**Slc22a2 Solute carrier family 22 member 2, Mus musculus**

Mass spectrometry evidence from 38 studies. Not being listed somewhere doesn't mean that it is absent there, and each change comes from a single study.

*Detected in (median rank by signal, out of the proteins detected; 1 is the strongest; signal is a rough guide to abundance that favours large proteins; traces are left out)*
* kidney tubules; rank 400 of 6100 (2 studies, 230 to 570)
* kidney; rank 850 of 5100 (27 studies, middle half 610 to 1200)
* kidney glomerulus; rank 1100 of 8800 (1 study)
* kidney cortex; rank 620 of 1700 (2 studies, 600 to 640)
* glomerulus; rank 1600 of 4200 (3 studies, 260 to 1900)
* kidney (Mus musculus with Mouse kidney parvovirus); rank 1400 of 2100 (1 study)
* circle of Willis; rank 2700 of 4000 (1 study)
* glomeruli; rank 4700 of 9700 (1 study)

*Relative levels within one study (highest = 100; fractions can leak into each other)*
* kidney 100, brain 14, liver 8
* kidney 100
* kidney 100, liver 20, brain 6

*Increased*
* 4 weeks vs 1 week of age, in kidney of C57BL/6J mice: 3-fold (n=10)

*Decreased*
* unilateral ureteral obstruction vs sham operation, in kidney of adult mice: 4.8-fold (n=5)
* ischemia-reperfusion injury vs sham, both on control diet, in kidney of male mice: 1.6-fold (n=3)

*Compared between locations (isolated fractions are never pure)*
* kidney vs brain, in Mus musculus: 7-fold higher (n=2)
* kidney vs brain, in Mus musculus: 16-fold higher (n=2)
* kidney vs liver, ZT7, in Mus musculus nuclear extract: 4.1-fold higher (n=3)
* kidney vs liver, ZT10, in Mus musculus nuclear extract: 4.1-fold higher (n=3)
* liver vs brain, in Mus musculus: 3.2-fold higher (n=2)
* lung vs kidney, in Mus musculus: quantified only in kidney (n=3)